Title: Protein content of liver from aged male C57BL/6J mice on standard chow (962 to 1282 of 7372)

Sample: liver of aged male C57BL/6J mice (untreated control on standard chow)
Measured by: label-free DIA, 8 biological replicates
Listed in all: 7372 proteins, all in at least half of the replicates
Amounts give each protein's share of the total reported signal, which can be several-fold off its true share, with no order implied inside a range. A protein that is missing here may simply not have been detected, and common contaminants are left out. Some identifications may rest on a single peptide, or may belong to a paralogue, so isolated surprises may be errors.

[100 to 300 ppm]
Aacs – Acetoacetyl-CoA synthetase [Q9D2R0]
Acacb/Acaca – Acetyl-CoA carboxylase 2 [E9Q4Z2]
Acad10 – Acyl-CoA dehydrogenase family member 10 [Q8K370]
Acad9 – Complex I assembly factor ACAD9, mitochondrial [Q8JZN5]
Adh4 – All-trans-retinol dehydrogenase [NAD(+)] ADH4 [Q9QYY9]
Adhfe1 – Hydroxyacid-oxoacid transhydrogenase, mitochondrial [Q8R0N6]
Agpat2 – 1-acyl-sn-glycerol-3-phosphate acyltransferase beta [Q8K3K7]
Ahsa1 – Activator of 90 kDa heat shock protein ATPase homolog 1 [Q8BK64]
Ak4 – Adenylate kinase 4, mitochondrial [Q9WUR9]
Aldh1a2/Aldh1b1 – Retinal dehydrogenase 2 [Q62148]
Amt – Aminomethyltransferase, mitochondrial [Q8CFA2]
Anxa7 – Annexin A7 [Q07076]
Ap1b1/Ap2b1 – AP-1 complex subunit beta-1 [O35643]
Ap2m1 – AP-2 complex subunit mu [P84091]
Apeh – Acylamino-acid-releasing enzyme [Q8R146]
Apoo – MICOS complex subunit Mic26 [Q9DCZ4]
Arcn1 – Coatomer subunit delta [Q5XJY5]
Arpc2 – Actin-related protein 2/3 complex subunit 2 [Q9CVB6]
Atad3a – ATPase family AAA domain-containing protein 3A [Q925I1]
Atp11c – Phospholipid-transporting ATPase 11C [Q9QZW0]
B2m – Beta-2-microglobulin [P01887]
Cand1 – Cullin-associated NEDD8-dissociated protein 1 [Q6ZQ38]
Cap1 – Adenylyl cyclase-associated protein 1 [P40124]
Cbr4 – 3-oxoacyl-[acyl-carrier-protein] reductase [Q91VT4]
Copb2 – Coatomer subunit beta' [O55029]
Copz1 – Coatomer subunit zeta-1 [P61924]
Coq9 – Ubiquinone biosynthesis protein COQ9, mitochondrial [Q8K1Z0]
Cp – Ceruloplasmin [Q61147]
Cpox – Oxygen-dependent coproporphyrinogen-III oxidase, mitochondrial [P36552]
Crip2 – Cysteine-rich protein 2 [Q9DCT8]
Ctsc – Dipeptidyl peptidase 1 [P97821]
Cuta – Protein CutA [Q9CQ89]
Dazap1 – DAZ-associated protein 1 [Q9JII5]
Ddah2/Ddah1 – Putative hydrolase DDAH2 [Q99LD8]
Ddx3x – ATP-dependent RNA helicase DDX3X [Q62167]
Derl1 – Derlin-1 [Q99J56]
Dhcr7 – 7-dehydrocholesterol reductase [O88455]
Dnajc3 – DnaJ homolog subfamily C member 3 [Q91YW3]
Dynll2 – Dynein light chain 2, cytoplasmic [Q9D0M5]
Ehd3/Ehd1 – EH domain-containing protein 3 [Q9QXY6]
Eif1 – Eukaryotic translation initiation factor 1 [P48024]
Eif2s3x/Eif2s3y – Eukaryotic translation initiation factor 2 subunit 3, X-linked [Q9Z0N1]
Eif3h – Eukaryotic translation initiation factor 3 subunit H [Q91WK2]
Eif4g1 – Eukaryotic translation initiation factor 4 gamma 1 [Q6NZJ6]
Entpd5 – Ectonucleoside triphosphate diphosphohydrolase 5 [Q9WUZ9]
Faah – Fatty-acid amide hydrolase 1 [O08914]
Fis1 – Mitochondrial fission 1 protein [Q9CQ92]
Fkbp4 – Peptidyl-prolyl cis-trans isomerase FKBP4 [P30416]
Flnb – Filamin-B [Q80X90]
Gcat – 2-amino-3-ketobutyrate coenzyme A ligase, mitochondrial [O88986]
Gck – Hexokinase-4 [P52792]
Glod4 – Glyoxalase domain-containing protein 4 [Q9CPV4]
Glrx – Glutaredoxin-1 [Q9QUH0]
Glrx3 – Glutaredoxin-3 [Q9CQM9]
Gnai3 – Guanine nucleotide-binding protein G(i) subunit alpha-3 [Q9DC51]
Gnpnat1 – Glucosamine 6-phosphate N-acetyltransferase [Q9JK38]
Gpd2 – Glycerol-3-phosphate dehydrogenase, mitochondrial [Q64521]
Gpx4 – Phospholipid hydroperoxide glutathione peroxidase GPX4 [O70325]
Grpel1 – GrpE protein homolog 1, mitochondrial [Q99LP6]
Gss – Glutathione synthetase [P51855]
Gstm7 – Glutathione S-transferase Mu 7 [Q80W21]
H1-5 – Histone H1.5 [P43276]
Hacd3 – Very-long-chain (3R)-3-hydroxyacyl-CoA dehydratase 3 [Q8K2C9]
Hao1 – 2-Hydroxyacid oxidase 1 [Q9WU19]
Hdhd3 – Haloacid dehalogenase-like hydrolase domain-containing protein 3 [Q9CYW4]
Hebp1 – Heme-binding protein 1 [Q9R257]
Hist2h2aa1/H2ac15 – Histone H2A type 2-A [Q6GSS7]
Hmgcs1 – Hydroxymethylglutaryl-CoA synthase, cytoplasmic [Q8JZK9]
Hnrnpl – Heterogeneous nuclear ribonucleoprotein L [Q8R081]
Hsd3b2/Hsd3b3 – 3 beta-hydroxysteroid dehydrogenase/Delta 5-->4-isomerase type 2 [P26149]
Hsd3b3 – 3 beta-hydroxysteroid dehydrogenase/Delta 5-->4-isomerase type 3 [P26150]
Hsdl2 – Hydroxysteroid dehydrogenase-like protein 2 [Q2TPA8]
Ide – Insulin-degrading enzyme [Q9JHR7]
Ido2 – Indoleamine 2,3-dioxygenase 2 [Q8R0V5]
Isoc1 – Isochorismatase domain-containing protein 1 [Q91V64]
Kif21a – Kinesin-like protein KIF21A [Q9QXL2]
Kng1 – Kininogen-1 [O08677]
Lactb – Serine beta-lactamase-like protein LACTB, mitochondrial [Q9EP89]
Letm1 – Mitochondrial proton/calcium exchanger protein [Q9Z2I0]
Lpcat3 – Lysophospholipid acyltransferase 5 [Q91V01]
Lpp – Lipoma-preferred partner homolog [Q8BFW7]
Macrod1 – ADP-ribose glycohydrolase MACROD1 [Q922B1]
Mal2 – Protein MAL2 [Q8BI08]
Mcts1 – Malignant T-cell-amplified sequence 1 [Q9DB27]
Mlycd – Malonyl-CoA decarboxylase, mitochondrial [Q99J39]
Mri1 – Methylthioribose-1-phosphate isomerase [Q9CQT1]
Mtco1 – Cytochrome c oxidase subunit 1 [P00397]
Mthfd1l/Mthfd1 – Monofunctional C1-tetrahydrofolate synthase, mitochondrial [Q3V3R1]
Mtx1 – Metaxin-1 [P47802]
Naga – Alpha-N-acetylgalactosaminidase [Q9QWR8]
Ndufa11 – NADH dehydrogenase [ubiquinone] 1 alpha subcomplex subunit 11 [Q9D8B4]
Ndufa6 – NADH dehydrogenase [ubiquinone] 1 alpha subcomplex subunit 6 [Q9CQZ5]
Ndufb7 – NADH dehydrogenase [ubiquinone] 1 beta subcomplex subunit 7 [Q9CR61]
Pctp – Phosphatidylcholine transfer protein [P53808]
Pgm5 – Phosphoglucomutase-like protein 5 [Q8BZF8]
Pgp – Glycerol-3-phosphate phosphatase [Q8CHP8]
Pmf1 – Polyamine-modulated factor 1 [Q9CPV5]
Ppm1b – Protein phosphatase 1B [P36993]
Prep – Prolyl endopeptidase [Q9QUR6]
Prxl2a – Peroxiredoxin-like 2A [Q9CYH2]
Psmc1 – 26S proteasome regulatory subunit 4 [P62192]
Psmc3 – 26S proteasome regulatory subunit 6A [O88685]
Psmd2 – 26S proteasome non-ATPase regulatory subunit 2 [Q8VDM4]
Psmd7 – 26S proteasome non-ATPase regulatory subunit 7 [P26516]
Ptgr2 – Prostaglandin reductase 2 [Q8VDQ1]
Pura – Transcriptional activator protein Pur-alpha [P42669]
Pxmp2 – Peroxisomal membrane protein 2 [P42925]
Pycr3 – Pyrroline-5-carboxylate reductase 3 [Q9DCC4]
Rab1b – Ras-related protein Rab-1B [Q9D1G1]
Rab2a/Rab2b – Ras-related protein Rab-2A [P53994]
Rdh11 – Retinol dehydrogenase 11 [Q9QYF1]
Rhoa – Transforming protein RhoA [Q9QUI0]
Scly – Selenocysteine lyase [Q9JLI6]
Scrn2 – Secernin-2 [Q8VCA8]
Sec24a – Protein transport protein Sec24A [Q3U2P1]
Sfpq – Splicing factor, proline- and glutamine-rich [Q8VIJ6]
Sfxn2 – Sideroflexin-2 [Q925N2]
Sh3bgrl – Adapter Sh3bgrl [Q9JJU8]
Slc22a1 – Solute carrier family 22 member 1 [O08966]
Spcs3 – Signal peptidase complex subunit 3 [Q6ZWQ7]
Sptan1 – Spectrin alpha chain, non-erythrocytic 1 [P16546]
Sri – Sorcin [Q6P069]
Srsf2 – Serine/arginine-rich splicing factor 2 [Q62093]
Srsf5/Srsf6/Srsf4 – Serine/arginine-rich splicing factor 5 [O35326]
Ssr3 – Translocon-associated protein subunit gamma [Q9DCF9]
Stbd1 – Starch-binding domain-containing protein 1 [Q8C7E7]
Sumo2/Sumo3 – Small ubiquitin-related modifier 2 [P61957]
Syncrip – Heterogeneous nuclear ribonucleoprotein Q [Q7TMK9]
Thrsp – Thyroid hormone-inducible hepatic protein [Q62264]
Tmem19 – Transmembrane protein 19 [Q91W52]
Tpt1 – Translationally-controlled tumor protein [P63028]
Trim28 – Transcription intermediary factor 1-beta [Q62318]
Ufd1 – Ubiquitin recognition factor in ER-associated degradation protein 1 [P70362]
Ugt1a9 – UDP-glucuronosyltransferase 1A9 [Q62452]
Ugt2a1/Ugt2a3 – UDP-glucuronosyltransferase 2A1 [Q80X89]
Ugt3a1/Ugt3a2 – UDP-glucuronosyltransferase 3A1 [Q3UP75]
Uqcrh – Cytochrome b-c1 complex subunit 6, mitochondrial [P99028]
Urad – 2-oxo-4-hydroxy-4-carboxy-5-ureidoimidazoline decarboxylase [Q283N4]
Vapb – Vesicle-associated membrane protein-associated protein B [Q9QY76]
Vars1 – Valine--tRNA ligase [Q9Z1Q9]
Vtn – Vitronectin [P29788]
Vwa8 – von Willebrand factor A domain-containing protein 8 [Q8CC88]

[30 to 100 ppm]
A1cf – APOBEC1 complementation factor [Q5YD48]
Acaca – Acetyl-CoA carboxylase 1 [Q5SWU9]
Acsm3 – Acyl-coenzyme A synthetase ACSM3, mitochondrial [Q3UNX5]
Actn1/Actn2 – Alpha-actinin-1 [Q7TPR4]
Adgb – Androglobin [G3UZ78]
Adrm1 – Proteasomal ubiquitin receptor ADRM1 [Q9JKV1]
Akr1b1 – Aldo-keto reductase family 1 member B1 [P45376]
Aldh16a1 – Aldehyde dehydrogenase family 16 member A1 [Q571I9]
Anxa2 – Annexin A2 [P07356]
Ap2b1 – AP-2 complex subunit beta [Q9DBG3]
Apex1 – DNA repair nuclease/redox regulator APEX1 [P28352]
Apob – Apolipoprotein B-100 [E9Q414]
Apoc3 – Apolipoprotein C-III [P33622]
Arf6 – ADP-ribosylation factor 6 [P62331]
Asah1 – Acid ceramidase [Q9WV54]
Aspg – 60 kDa lysophospholipase [A0JNU3]
Asph – Aspartyl/asparaginyl beta-hydroxylase [Q8BSY0]
Atp6v1a – V-type proton ATPase catalytic subunit A [P50516]
Atp6v1b2 – V-type proton ATPase subunit B, brain isoform [P62814]
Azgp1 – Zinc-alpha-2-glycoprotein [Q64726]
Blmh – Bleomycin hydrolase [Q8R016]
Capza1/Capza2 – F-actin-capping protein subunit alpha-1 [P47753]
Carhsp1 – Calcium-regulated heat stable protein 1 [Q9CR86]
Cdh2 – Cadherin-2 [P15116]
Ceacam1 – Cell adhesion molecule CEACAM1 [P31809]
Cers2 – Ceramide synthase 2 [Q924Z4]
Cfl2 – Cofilin-2 [P45591]
Clpp – ATP-dependent Clp protease proteolytic subunit, mitochondrial [O88696]
Cluh – Clustered mitochondria protein homolog [Q5SW19]
Cnn3 – Calponin-3 [Q9DAW9]
Copg1 – Coatomer subunit gamma-1 [Q9QZE5]
Cpne3 – Copine-3 [Q8BT60]
Cpq – Carboxypeptidase Q [Q9WVJ3]
Cstb – Cystatin-B [Q62426]
Cyp51a1 – Lanosterol 14-alpha demethylase [Q8K0C4]
Cyp7b1 – Cytochrome P450 7B1 [Q60991]
Ddc – Aromatic-L-amino-acid decarboxylase [O88533]
Ddx39a/Ddx39b – ATP-dependent RNA helicase DDX39A [Q8VDW0]
Ddx39b – Spliceosome RNA helicase Ddx39b [Q9Z1N5]
Ddx5 – Probable ATP-dependent RNA helicase DDX5 [Q61656]
Derl2 – Derlin-2 [Q8BNI4]
Dglucy – D-glutamate cyclase, mitochondrial [Q8BH86]
Dnaja1 – DnaJ homolog subfamily A member 1 [P63037]
Dnajb11 – DnaJ homolog subfamily B member 11 [Q99KV1]
Dpp3 – Dipeptidyl peptidase 3 [Q99KK7]
Dync1h1 – Cytoplasmic dynein 1 heavy chain 1 [Q9JHU4]
Efhd2 – EF-hand domain-containing protein D2 [Q9D8Y0]
Egfr – Epidermal growth factor receptor [Q01279]
Eif2a – Eukaryotic translation initiation factor 2A [Q8BJW6]
Eif3a – Eukaryotic translation initiation factor 3 subunit A [P23116]
Eif3b – Eukaryotic translation initiation factor 3 subunit B [Q8JZQ9]
Eif3c – Eukaryotic translation initiation factor 3 subunit C [Q8R1B4]
Eif3d – Eukaryotic translation initiation factor 3 subunit D [O70194]
Eif3e – Eukaryotic translation initiation factor 3 subunit E [P60229]
Eif3f – Eukaryotic translation initiation factor 3 subunit F [Q9DCH4]
Eif3g – Eukaryotic translation initiation factor 3 subunit G [Q9Z1D1]
Eif3k – Eukaryotic translation initiation factor 3 subunit K [Q9DBZ5]
Eif3l – Eukaryotic translation initiation factor 3 subunit L [Q8QZY1]
Eif6 – Eukaryotic translation initiation factor 6 [O55135]
Elavl1 – ELAV-like protein 1 [P70372]
Eml5 – Echinoderm microtubule-associated protein-like 5 [Q8BQM8]
Endog – Endonuclease G, mitochondrial [O08600]
Erp29 – Endoplasmic reticulum resident protein 29 [P57759]
Etf1 – Eukaryotic peptide chain release factor subunit 1 [Q8BWY3]
Etnppl – Ethanolamine-phosphate phospho-lyase [Q8BWU8]
Fads2 – Acyl-CoA 6-desaturase [Q9Z0R9]
Fads6 – Fatty acid desaturase 6 [Q80UG1]
Fahd1 – Oxaloacetate tautomerase FAHD1, mitochondrial [Q8R0F8]
Fahd2a – Oxaloacetate tautomerase Fahd2a, mitochondrial [Q3TC72]
Farsb – Phenylalanine--tRNA ligase beta subunit [Q9WUA2]
Fbp2/Fbp1 – Fructose-1,6-bisphosphatase isozyme 2 [P70695]
Fggy – FGGY carbohydrate kinase domain-containing protein [A2AJL3]
Fkbp8 – Peptidyl-prolyl cis-trans isomerase FKBP8 [O35465]
Flna – Filamin-A [Q8BTM8]
Fn1 – Fibronectin [P11276]
Gars1 – Glycine--tRNA ligase [Q9CZD3]
Gldc – Glycine dehydrogenase (decarboxylating), mitochondrial [Q91W43]
Gm2a – Ganglioside GM2 activator [Q60648]
Gnai2 – Guanine nucleotide-binding protein G(i) subunit alpha-2 [P08752]
Gnb1/Gnb2/Gnb3 – Guanine nucleotide-binding protein G(I)/G(S)/G(T) subunit beta-1 [P62874]
Gnb2 – Guanine nucleotide-binding protein G(I)/G(S)/G(T) subunit beta-2 [P62880]
Gnb4/Gnb1/Gnb2/… – Guanine nucleotide-binding protein subunit beta-4 [P29387]
Gpam – Glycerol-3-phosphate acyltransferase 1, mitochondrial [Q61586]
Hnmt – Histamine N-methyltransferase [Q91VF2]
Hnrnpc – Heterogeneous nuclear ribonucleoproteins C1/C2 [Q9Z204]
Hp – Haptoglobin [Q61646]
Hprt1 – Hypoxanthine-guanine phosphoribosyltransferase [P00493]
Hrg – Histidine-rich glycoprotein [Q9ESB3]
Hsd17b6 – 17-beta-hydroxysteroid dehydrogenase type 6 [Q9R092]
Hsd3b7 – 3 beta-hydroxysteroid dehydrogenase type 7 [Q9EQC1]
Iars2 – Isoleucine--tRNA ligase, mitochondrial [Q8BIJ6]
Idh3g – Isocitrate dehydrogenase [NAD] subunit gamma 1, mitochondrial [P70404]
Impa1 – Inositol monophosphatase 1 [O55023]
Iyd – Iodotyrosine deiodinase 1 [Q9DCX8]
Kdm1a – Lysine-specific histone demethylase 1A [Q6ZQ88]
Khsrp – Far upstream element-binding protein 2 [Q3U0V1]
Lamp1 – Lysosome-associated membrane glycoprotein 1 [P11438]
Ldah – Lipid droplet-associated hydrolase [Q8BVA5]
Lgmn – Legumain [O89017]
Lrpprc – Leucine-rich PPR motif-containing protein, mitochondrial [Q6PB66]
Lum – Lumican [P51885]
Mecr – Enoyl-[acyl-carrier-protein] reductase, mitochondrial [Q9DCS3]
Mia3 – Transport and Golgi organization protein 1 homolog [Q8BI84]
Mtap – S-methyl-5'-thioadenosine phosphorylase [Q9CQ65]
Mtnd4 – NADH-ubiquinone oxidoreductase chain 4 [P03911]
Napa – Alpha-soluble NSF attachment protein [Q9DB05]
Naxd – ATP-dependent (S)-NAD(P)H-hydrate dehydratase [Q9CZ42]
Ndufab1 – Acyl carrier protein, mitochondrial [Q9CR21]
Ndufb1 – NADH dehydrogenase [ubiquinone] 1 beta subcomplex subunit 1 [P0DN34]
Ndufb2 – NADH dehydrogenase [ubiquinone] 1 beta subcomplex subunit 2, mitochondrial [Q9CPU2]
Nefl/Nefm/Vim/… – Neurofilament light polypeptide [P08551]
Nsfl1c – NSFL1 cofactor p47 [Q9CZ44]
Nt5c – 5'(3')-deoxyribonucleotidase, cytosolic type [Q9JM14]
Nudt19 – Acyl-coenzyme A diphosphatase NUDT19 [P11930]
Ola1 – Obg-like ATPase 1 [Q9CZ30]
Pdlim1 – PDZ and LIM domain protein 1 [O70400]
Pdlim5 – PDZ and LIM domain protein 5 [Q8CI51]
Pdzk1 – Na(+)/H(+) exchange regulatory cofactor NHE-RF3 [Q9JIL4]
Pigr – Polymeric immunoglobulin receptor [O70570]
Plec – Plectin [Q9QXS1]
Plg – Plasminogen [P20918]
Pm20d1 – N-fatty-acyl-amino acid synthase/hydrolase PM20D1 [Q8C165]
Ppm1a – Protein phosphatase 1A [P49443]
Psmd1 – 26S proteasome non-ATPase regulatory subunit 1 [Q3TXS7]
Psmd12 – 26S proteasome non-ATPase regulatory subunit 12 [Q9D8W5]
Psmd13 – 26S proteasome non-ATPase regulatory subunit 13 [Q9WVJ2]
Psmd3 – 26S proteasome non-ATPase regulatory subunit 3 [P14685]
Psmd9 – 26S proteasome non-ATPase regulatory subunit 9 [Q9CR00]
Rab5a – Ras-related protein Rab-5A [Q9CQD1]
Rad23a/Rad23b – UV excision repair protein RAD23 homolog A [P54726]
Rap1b – Ras-related protein Rap-1b [Q99JI6]
Rars1 – Arginine--tRNA ligase, cytoplasmic [Q9D0I9]
Rbbp9 – Serine hydrolase RBBP9 [O88851]
Rer1 – Protein RER1 [Q9CQU3]
Retsat – All-trans-retinol 13,14-reductase [Q64FW2]
Rnpep – Aminopeptidase B [Q8VCT3]
Rtcb – RNA-splicing ligase RtcB homolog [Q99LF4]
Samm50 – Sorting and assembly machinery component 50 homolog [Q8BGH2]
Scpep1 – Retinoid-inducible serine carboxypeptidase [Q920A5]
Sec11a – Signal peptidase complex catalytic subunit SEC11A [Q9R0P6]
Sec23ip – SEC23-interacting protein [Q6NZC7]
Serpina1a/Serpina1c – Alpha-1-antitrypsin 1-1 [P07758]
Serpina1e – Alpha-1-antitrypsin 1-5 [Q00898]
Serpinb1a – Leukocyte elastase inhibitor A [Q9D154]
Serpinb6 – Serpin B6 [Q60854]
Set – Protein SET [Q9EQU5]
Sgpl1 – Sphingosine-1-phosphate lyase 1 [Q8R0X7]
Sigmar1 – Sigma non-opioid intracellular receptor 1 [O55242]
Slc6a12 – Sodium- and chloride-dependent betaine transporter [P31651]
Slco1a1 – Solute carrier organic anion transporter family member 1A1 [Q9QXZ6]
Snrpb/Snrpn – Small nuclear ribonucleoprotein-associated protein B [P27048]
Snrpd2 – Small nuclear ribonucleoprotein Sm D2 [P62317]
Snrpd3 – Small nuclear ribonucleoprotein Sm D3 [P62320]
Snx3 – Sorting nexin-3 [O70492]
Spcs2 – Signal peptidase complex subunit 2 [Q9CYN2]
Srsf7 – Serine/arginine-rich splicing factor 7 [Q8BL97]
Tm7sf2 – Delta(14)-sterol reductase TM7SF2 [Q71KT5]
Tmco1 – Calcium load-activated calcium channel [Q921L3]
Tmed2 – Transmembrane emp24 domain-containing protein 2 [Q9R0Q3]
Tmed9 – Transmembrane emp24 domain-containing protein 9 [Q99KF1]
Tmem135 – Transmembrane protein 135 [Q9CYV5]
Tmem30a – Cell cycle control protein 50A [Q8VEK0]
Tmem30b/Tmem30a – Cell cycle control protein 50B [Q8BHG3]
Tpd52l2 – Tumor protein D54 [Q9CYZ2]
Tpm1/Tpm2 – Tropomyosin alpha-1 chain [P58771]
Tpmt – Thiopurine S-methyltransferase [O55060]
Tpp2 – Tripeptidyl-peptidase 2 [Q64514]
Txnrd1 – Thioredoxin reductase 1, cytoplasmic [Q9JMH6]
Txnrd2 – Thioredoxin reductase 2, mitochondrial [Q9JLT4]
Ube2d3 – Ubiquitin-conjugating enzyme E2 D3 [P61079]
Ube2k – Ubiquitin-conjugating enzyme E2 K [P61087]
Ube2l3 – Ubiquitin-conjugating enzyme E2 L3 [P68037]
Ufc1 – Ubiquitin-fold modifier-conjugating enzyme 1 [Q9CR09]
Uggt1 – UDP-glucose:glycoprotein glucosyltransferase 1 [Q6P5E4]
Urod – Uroporphyrinogen decarboxylase [P70697]
Usp5 – Ubiquitin carboxyl-terminal hydrolase 5 [P56399]
Vps26a – Vacuolar protein sorting-associated protein 26A [P40336]
Vps29 – Vacuolar protein sorting-associated protein 29 [Q9QZ88]
Xxylt1 – Xyloside xylosyltransferase 1 [Q3U4G3]